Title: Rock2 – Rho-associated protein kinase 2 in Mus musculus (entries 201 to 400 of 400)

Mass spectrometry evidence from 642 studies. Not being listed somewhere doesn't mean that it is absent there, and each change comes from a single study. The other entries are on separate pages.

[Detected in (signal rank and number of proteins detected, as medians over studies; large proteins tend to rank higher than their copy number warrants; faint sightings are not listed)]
* intestinal crypts | no. 1900 of 3800 (2 studies, 1700 to 2000)
* back skin | no. 1900 of 3600 (1 study)
* peritoneal macrophages | no. 2600 of 6800 (1 study)
* submandibular gland | no. 1900 of 3900 (1 study)
* cortical cultures (Mus musculus with Human alphaherpesvirus 1) | no. 2000 of 4100 (1 study)
* hepatocytes | no. 2600 of 7100 (2 studies, 2200 to 3100)
* Ba/F3 cells | no. 2300 of 5300 (2 studies, 1700 to 2900)
* retina | no. 2100 of 4500 (10 studies, middle half 1500 to 2700)
* C2C12 myotubes | no. 1900 of 3800 (3 studies, 1200 to 2400)
* cardiac outflow tract | no. 2500 of 6200 (1 study)
* left ventricle | no. 2200 of 4900 (4 studies, 1000 to 2700)
* fetal liver HSPCs | no. 1900 of 3800 (1 study)
* gastrocnemius muscle | no. 2100 of 4300 (2 studies, 1800 to 2300)
* naive CD4+ T cells | no. 2100 of 4200 (2 studies, 1800 to 2300)
* bone marrow pro/pre-B cells | no. 2100 of 4200 (1 study)
* granulosa cells | no. 1800 of 3200 (1 study)
* adipose tissue | no. 2600 of 6500 (1 study)
* mini-oocytes | no. 2500 of 6000 (1 study)
* liver | no. 2500 of 5700 (46 studies, middle half 1500 to 3100)
* skeletal muscle | no. 2000 of 3800 (7 studies, 670 to 2500)
* embryonic cerebral cortex | no. 2600 of 6200 (2 studies)
* cytotoxic T cells | no. 2700 of 6600 (5 studies, 2300 to 3200)
* naive CD8+ T cells | no. 2300 of 4700 (2 studies, 2100 to 2400)
* full-grown oocytes | no. 2100 of 3800 (2 studies, 2000 to 2100)
* preMegE bone marrow progenitors | no. 2200 of 4200 (1 study)
* Hoxb8-derived neutrophils | no. 2100 of 3900 (1 study)
* T cells | no. 2700 of 6100 (3 studies, 2500 to 3100)
* sublingual gland | no. 2100 of 3900 (1 study)
* Neuro-2a cells | no. 2900 of 7200 (2 studies, 2500 to 3400)
* femur | no. 2700 of 6200 (1 study)
* intestinal organoids | no. 2500 of 5300 (2 studies, 1600 to 3400)
* lineage-negative bone marrow cells | no. 2200 of 4000 (1 study)
* lymph node fibroblastic reticular cells | no. 1800 of 2800 (1 study)
* lens | no. 1900 of 3100 (2 studies, 1600 to 2200)
* blood basophils | no. 2100 of 3700 (1 study)
* oocytes | no. 2100 of 3600 (2 studies, 1700 to 2500)
* forearm bone | no. 2800 of 6400 (1 study)
* hippocampal graft (Homo sapiens with Mus musculus) | no. 3100 of 7600 (1 study)
* IMG microglial cells | no. 3100 of 7700 (2 studies, 3000 to 3300)
* muscle-tendon junction | no. 2100 of 3400 (1 study)
* round spermatids | no. 2800 of 6100 (2 studies, 2000 to 3600)
* CD8+ T cells | no. 2900 of 6800 (10 studies, middle half 2100 to 3900)
* pelvis | no. 2800 of 6100 (1 study)
* BV-2 cells | no. 2800 of 6200 (3 studies, 2100 to 3800)
* RAW264.7 cells | no. 2600 of 5300 (3 studies, 1700 to 3000)
* natural killer cells | no. 2500 of 4600 (1 study)
* intestinal epithelial cells | no. 3100 of 7300 (1 study)
* paw skin | no. 3100 of 6900 (2 studies, 2600 to 3500)
* immortalized bone marrow-derived macrophages | no. 2500 of 4800 (4 studies, 750 to 3300)
* embryo | no. 2700 of 5400 (2 studies, 2300 to 3100)
* splenic red pulp macrophages | no. 3000 of 6400 (1 study)
* preCFU-E bone marrow progenitors | no. 2500 of 4400 (1 study)
* CD4+ T cells | no. 3100 of 7100 (6 studies, 1400 to 3900)
* Pfa1 cells | no. 2400 of 4100 (1 study)
* blastocyst | no. 2700 of 5100 (2 studies, 2600 to 2700)
* cortical thymic epithelial cells | no. 2000 of 2900 (1 study)
* bone marrow-derived dendritic cells | no. 2100 of 3200 (1 study)
* embryonic stem cells | no. 2800 of 5600 (17 studies, middle half 2300 to 3000)
* soleus muscle | no. 2600 of 4900 (4 studies, 2400 to 3000)
* bone marrow monocytes | no. 2400 of 4100 (1 study)
* CGR8 cells | no. 3000 of 6000 (1 study)
* Y1 cells | no. 2200 of 3400 (1 study)
* forepaw | no. 2300 of 3500 (1 study)
* MEF cells | no. 2800 of 5100 (1 study)
* neural progenitor cells | no. 2700 of 4600 (2 studies, 1600 to 3900)
* γδT17 cells | no. 3100 of 6100 (1 study)
* pancreas | no. 3400 of 7000 (3 studies, 720 to 3500)
* BMA3.1A7 cells | no. 3100 of 5500 (1 study)
* hematopoietic progenitor cells | no. 3500 of 6600 (1 study)
* Paneth cells | no. 2900 of 4600 (1 study)
* small intestine epithelium | no. 2800 of 4200 (2 studies, 2300 to 3400)
* Paneth cells (Mus musculus with Salmonella enterica) | no. 3000 of 4600 (1 study)
* mast cells | no. 3700 of 6600 (1 study)
* pluripotent stem cells | no. 3800 of 7000 (1 study)
* J774A.1 cells | no. 3600 of 5900 (1 study)
* Hoxb8 progenitor cells | no. 3300 of 4800 (1 study)
* bloodstream-form parasites (Trypanosoma brucei brucei with Mus musculus) | no. 3600 of 5300 (1 study)
* kidney tubules | no. 3900 of 5600 (1 study)
* mammary xenograft tumor (Homo sapiens with Mus musculus) | no. 4800 of 8100 (1 study)

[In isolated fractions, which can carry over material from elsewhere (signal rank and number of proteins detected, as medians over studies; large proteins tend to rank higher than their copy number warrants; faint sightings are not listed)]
* cerebral cortex, synaptoneurosomes | no. 170 of 8600 (1 study)
* dermal microvascular endothelial cells, extracellular vesicles | no. 120 of 3300 (1 study)
* brain, membranes | no. 260 of 4300 (2 studies, 210 to 310)
* primary myoblasts, cytoplasm | no. 270 of 3800 (1 study)
* brain endothelial cells, culture medium | no. 210 of 2000 (1 study)
* brain, synaptoneurosomes | no. 340 of 4300 (1 study)
* embryonic fibroblasts, chromatin gradient fraction 4 | no. 270 of 1900 (1 study)
* heart left ventricle, soluble fraction | no. 400 of 3800 (1 study)
* cerebral cortex, synaptosomes | no. 600 of 6400 (2 studies, 300 to 900)
* hippocampus, cytosol | no. 690 of 7800 (1 study)
* embryonic fibroblasts, membranes | no. 490 of 3700 (1 study)
* hippocampus, FACS-sorted mossy fiber synaptosomes | no. 430 of 2400 (1 study)
* cerebral cortex, cytosol | no. 820 of 8200 (1 study)
* hippocampus, autophagic vesicles | no. 390 of 1800 (1 study)
* small intestinal epithelial cells, cytosol | no. 660 of 4900 (1 study)
* 9091 pancreatic cancer cells, culture medium | no. 510 of 2700 (1 study)
* MH-S cells, extracellular vesicles | no. 640 of 4300 (1 study)
* embryonic fibroblasts, cytoplasm | no. 460 of 2000 (1 study)
* brain, synaptic vesicles | no. 570 of 3100 (1 study)
* frontal cortex, synaptosomes | no. 540 of 2800 (1 study)
* brain, synaptosomes | no. 450 of 1800 (1 study)
* C2C12 cells, cytoplasm | no. 910 of 6900 (1 study)
* gastrocnemius muscle, soluble fraction | no. 720 of 4300 (1 study)
* brain, mitochondria | no. 610 of 3100 (1 study)
* lung, extracellular vesicles | no. 670 of 3600 (1 study)
* astrocytes, culture medium | no. 670 of 3400 (1 study)
* hippocampus, synaptosomes | no. 810 of 4900 (4 studies, 220 to 1200)
* striatum, synaptosomes | no. 1000 of 7800 (1 study)
* synaptosomes | no. 700 of 3000 (1 study)
* spleen, integral membranes | no. 660 of 2200 (1 study)
* striatum synaptosomes, synaptosomes | no. 760 of 2500 (1 study)
* pancreatic cancer cells, culture medium | no. 810 of 2800 (1 study)
* GT1-7 cells, mitochondria | no. 910 of 3400 (1 study)
* gonadal white adipocytes, culture medium | no. 1300 of 6900 (1 study)
* heart, membranes | no. 1100 of 4900 (1 study)
* embryonic stem cells, nucleus | no. 900 of 3100 (1 study)
* brown adipose tissue, mitochondria | no. 1100 of 4300 (1 study)
* epiblast stem cells, chromatin | no. 1100 of 4000 (1 study)
* brain endothelial cells, extracellular vesicles | no. 1300 of 4900 (1 study)
* brain microvessels, microvascular fragments | no. 1800 of 9100 (1 study)
* bone marrow, cytoplasm | no. 1800 of 8000 (1 study)
* small intestinal epithelial cells, membranes | no. 1700 of 6400 (1 study)
* lung, nuclear extract | no. 2100 of 7400 (1 study)

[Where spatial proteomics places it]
* cytosol | RAW264.7 cells

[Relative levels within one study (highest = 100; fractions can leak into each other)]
* brain 100, kidney 28, liver 28
* brain 100, kidney 32, liver 27
* brain 100, lung 72, spleen 67, bone marrow 59, down to liver 19
* dorsal spinal cord 100, sciatic nerve 75, dorsal root ganglion 60, paw skin 41
* fractions of neural stem cells: nucleus 100, whole 23, cytosol 16
* fractions of 4T1 cells: large extracellular vesicles 100, 2800 g pellet 94, blebbisomes 50, small extracellular vesicles 33, down to motile vesicles 15

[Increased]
* TLR9 ligand added vs none, in wild-type B cells stimulated with anti-IgM and anti-CD40 [splenic CD23+ B cells from mice, purified and stimulated in vitro]: 1.3x (n=4)
* TLR9 ligand added vs none, in Rock1 knockout B cells stimulated with anti-IgM and anti-CD40 [splenic CD23+ B cells from mice, purified and stimulated in vitro]: 1.3x (n=4)
* aged vs postnatal day 25 [brain of mice]: 1.7x (n=3)
* 4 weeks vs 1 week of age [brain of C57BL/6J mice]: 2.9x (n=9)
* Ssbp1 knockout vs control [ultrapure mitochondria isolated from hearts of 17-week-old mice]: 1.3x (n=5)
* day 4 neutrophils vs day 0 progenitors, control cells [neutrophils differentiated from mouse Hoxb8 cells for 4 days vs mouse Hoxb8 cell-derived progenitors, before differentiation]: 2.3x (n=3)
* unilateral ureteral obstruction vs sham operation [kidney of adult mice]: 21x (n=5)
* CCl4 vs olive oil control [liver of male C57BL/6 mice]: 1.3x (n=3)
* advanced NASH (fibrotic) vs normal [liver of mice]: 1.5x (n=8)
* liver-specific Lonp1 knockout vs wild type [liver of mice]: 1.5x (n=3)
* postnatal day 10 vs day 5 [oocytes isolated from mouse ovaries]: 2x (n=6)
* AdipoR1 knockout vs wild type [neural retina of mice]: 1.5x (n=6)
* early diplotene vs late pachytene spermatocytes [sorted male germ cells from mouse testis]: 2.6x (n=3)
* human aromatase overexpression (AROM+) vs wild type [testis of 11-month-old male mice]: 2.1x (n=3)

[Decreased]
* DSS colitis day 10 vs healthy [decellularized extracellular matrix of colon from mice]: 2.4x (n=5)
* wild-type C. rodentium-attached cells (6 dpi) vs uninfected [EpCAM+ colonic epithelial cells sorted from distal colon of C57BL/6 mice]: 2x (n=3)
* CRM12 C. rodentium-attached cells (6 dpi) vs uninfected [EpCAM+ colonic epithelial cells sorted from distal colon of C57BL/6 mice]: 1.6x (n=3)
* C. rodentium-attached vs non-attached cells, wild-type infection at 6 dpi [EpCAM+ colonic epithelial cells sorted from distal colon of C57BL/6 mice]: 1.5x (n=3)
* C. rodentium-attached vs non-attached cells, CRM12 infection at 6 dpi [EpCAM+ colonic epithelial cells sorted from distal colon of C57BL/6 mice]: 1.3x (n=3)
* CYLD-deficient vs wild-type, day 3 of reprogramming [mouse embryonic fibroblasts and early iPSC colonies during reprogramming with Yamanaka factors]: 1.5x (n=3)
* CYLD-deficient vs wild-type, day 4 of reprogramming [mouse embryonic fibroblasts and early iPSC colonies during reprogramming with Yamanaka factors]: 2.1x (n=3)
* day 3 vs day 0 of reprogramming, CYLD-deficient [mouse embryonic fibroblasts and early iPSC colonies during reprogramming with Yamanaka factors]: 1.5x (n=3)
* epiblast-like cells (48 h differentiation) vs naive embryonic stem cells, both wild type [epiblast-like cells differentiated for 48 h from mouse J1 embryonic stem cells vs naive mouse J1 embryonic stem cells cultured in 2i/LIF]: 2x (n=3)
* 48 h vs 0 h [mouse embryonic stem cell-derived gastruloids]: 1.7x (n=3)
* 72 h vs 0 h [mouse embryonic stem cell-derived gastruloids]: 1.9x (n=3)
* 96 h vs 0 h [mouse embryonic stem cell-derived gastruloids]: 1.8x (n=3)
* 120 h vs 0 h [mouse embryonic stem cell-derived gastruloids]: 1.8x (n=3)
* LPS (6 h) vs untreated [immortalized mouse macrophages (wild type)]: 2.4x (n=3)
* LPS (24 h) vs untreated [immortalized mouse macrophages (wild type)]: 2.2x (n=3)
* LPS (6 h) vs untreated, in MARCKS knockout cells [immortalized mouse macrophages with CRISPR MARCKS knockout]: 2.5x (n=3)
* LPS (24 h) vs untreated, in MARCKS knockout cells [immortalized mouse macrophages with CRISPR MARCKS knockout]: 2.3x (n=3)
* osmotic stress (sucrose 450 mosm/L, 24 h) vs control medium, both Bpgm knockdown [mouse embryonic fibroblast (MEF) cells]: 1.6x (n=5)
* APP NL-G-F knock-in vs wild type, 12 months old [CD11b-positive microglia isolated from cerebrum of mice]: 1.7x (n=3)
* Mfn2 knockout vs control, at 8 weeks [YFP-high sorted Purkinje neurons of mice]: 1.7x (n=3)
* IFN-γ activation vs resting [phagosomes isolated from RAW264.7 mouse macrophages]: 2x (n=3)

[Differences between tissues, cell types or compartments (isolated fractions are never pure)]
* MoVes vs small EVs [extracellular vesicles from mouse 4T1 breast cancer cells]: 1.9x lower (n=3)
* MoVes vs large EVs [extracellular vesicles from mouse 4T1 breast cancer cells]: 7.4x lower (n=3)
* isolated brain endothelial cells vs full brain tissue [Mus musculus]: 2.6x lower (n=4)
* cerebellum vs frontal cortex [Mus musculus]: 1.8x lower (n=8)
* GFP-positive interneurons vs GFP-negative cells, both from sham mice [Mus musculus]: 4.8x lower (n=6)
* dorsal spinal cord vs dorsal root ganglia [Mus musculus]: 1.7x higher (n=6)
* kidney vs brain [Mus musculus]: 3.6x lower (n=2)
* kidney vs brain [Mus musculus]: 3.2x lower (n=2)
* liver vs brain [Mus musculus]: 3.6x lower (n=2)
* liver vs brain [Mus musculus]: 3.7x lower (n=2)
* lung vs kidney [Mus musculus]: quantified only in lung (n=3)
* lung vs liver, ZT7 [Mus musculus nuclear extract]: 4.1x higher (n=3)
* lung vs liver, ZT10 [Mus musculus nuclear extract]: 5.4x higher (n=3)
* mesangial cells vs endothelial cells [Mus musculus]: 1.6x higher (n=5)
* nucleus vs whole cell input [mouse neural stem cells]: 4.3x higher (n=4)
* nucleus vs cytosol [mouse neural stem cells]: 6.4x higher (n=4)
* pDC vs cDC1 [Mus musculus]: 2.7x higher (n=4)
* exosomes vs parental cell lysate [Mus musculus T-cell blasts]: 18x higher (n=3)
* exosomes vs parental cell lysate [Mus musculus T-cell blasts]: 17x higher (n=3)

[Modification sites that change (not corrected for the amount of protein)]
* S1052 phosphorylation (P70336): pilocarpine-induced status epilepticus vs mock treatment, both 4 h after, diazepam given to both [hippocampus of adult male C57BL/6N mice]: 1.7x higher (n=4)
* S1134 and/or S1137 phosphorylation (P70336): Fgfr2 lacking exon 18 overexpression vs GFP [mouse NMuMG mammary epithelial cells stably expressing the indicated construct]: 1.5x higher (n=4)
* S1366 phosphorylation (P70336): pilocarpine-induced status epilepticus vs mock treatment, both 4 h after, diazepam given to both [hippocampus of adult male C57BL/6N mice]: 2.1x lower (n=4)
* S1374 phosphorylation (P70336): JAK2 V617F vs wild-type JAK2, both untreated [mouse Ba/F3 pro-B cells expressing JAK2]: 2.2x lower (n=4)
* S1374 phosphorylation (P70336): ruxolitinib and EPO vs EPO alone, wild-type JAK2 [mouse Ba/F3 pro-B cells expressing JAK2]: 1.7x lower (n=4)
* S1374 phosphorylation (P70336): Ybx1 shRNA knockdown vs non-targeting shRNA [mouse Ba/F3 pro-B cells expressing JAK2 V617F]: quantified only in shNT control (n=4)
* S439 phosphorylation (P70336): Ybx1 shRNA knockdown vs non-targeting shRNA [mouse Ba/F3 pro-B cells expressing JAK2 V617F]: 1.7x higher (n=4)
* S442 phosphorylation (P70336): Ybx1 shRNA knockdown vs non-targeting shRNA [mouse Ba/F3 pro-B cells expressing JAK2 V617F]: 5.3x higher (n=4)
* S442 phosphorylation (P70336): pilocarpine-induced status epilepticus vs mock treatment, both 4 h after, diazepam given to both [hippocampus of adult male C57BL/6N mice]: 1.9x higher (n=4)
* S442 phosphorylation (P70336): pilocarpine-induced status epilepticus vs mock treatment, both 24 h after, diazepam given to both [hippocampus of adult male C57BL/6N mice]: 2x higher (n=4)
* S724 phosphorylation (P70336): high KCl (56 mM, 5 min) vs low KCl (5.6 mM, 5 min) [cultured hippocampal neurons from mouse embryos (DIV21)]: 2x higher (n=4)
* S930 phosphorylation (P70336): human ULK1 re-expression vs vector control, both starved in HBSS [ULK1/ULK2 double knockout mouse embryonic fibroblasts]: 10x higher (n=5)
* T1054 phosphorylation (P70336): pilocarpine-induced status epilepticus vs mock treatment, both 4 h after, diazepam given to both [hippocampus of adult male C57BL/6N mice]: 1.6x higher (n=4)
* Y1197 phosphotyrosine (P70336): Fgfr2 lacking exon 18 vs full-length Fgfr2 [mouse NMuMG mammary epithelial cells stably expressing the indicated construct]: 6.9x higher (n=3)
* Y1255 phosphotyrosine (P70336): Fgfr2 lacking exon 18 vs full-length Fgfr2 [mouse NMuMG mammary epithelial cells stably expressing the indicated construct]: 5.4x higher (n=3)
* Y1318 phosphotyrosine (P70336): Fgfr2 lacking exon 18 vs full-length Fgfr2 [mouse NMuMG mammary epithelial cells stably expressing the indicated construct]: quantified only in Fgfr2-dE18 (n=3)
* Y722 phosphotyrosine (P70336): Fgfr2 lacking exon 18 vs full-length Fgfr2 [mouse NMuMG mammary epithelial cells stably expressing the indicated construct]: 1.9x higher (n=3)